== IP16805p (RpL7-like) in Drosophila melanogaster ==

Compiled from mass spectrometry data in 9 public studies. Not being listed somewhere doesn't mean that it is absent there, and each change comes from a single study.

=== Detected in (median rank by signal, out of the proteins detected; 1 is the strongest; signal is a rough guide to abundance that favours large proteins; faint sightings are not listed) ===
- prepupa [no. 1400 of 6900 (1 study)]
- larva [no. 1600 of 5100 (2 studies, 1000 to 2200)]
- S2R+ cells [no. 2600 of 4200 (1 study)]
- whole body [no. 3300 of 4900 (2 studies, 2200 to 4400)]

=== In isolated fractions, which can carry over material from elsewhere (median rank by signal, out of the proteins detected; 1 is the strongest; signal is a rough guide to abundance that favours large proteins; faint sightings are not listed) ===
- L2-4 cells, final pellet [no. 260 of 3300 (1 study)]
- embryo, nucleus [no. 420 of 3600 (1 study)]
- embryo, nuclear matrix [no. 300 of 1300 (1 study)]
- Kc167 cells, nucleus [no. 560 of 3600 (1 study)]
- L2-4 cells, membranes [no. 620 of 3900 (1 study)]
- L2-4 cells, chromatin [no. 600 of 3400 (1 study)]
- L2-4 cells, cytoplasm [no. 680 of 3300 (1 study)]
- L2-4 cells, soluble nuclear extract [no. 730 of 3800 (1 study)]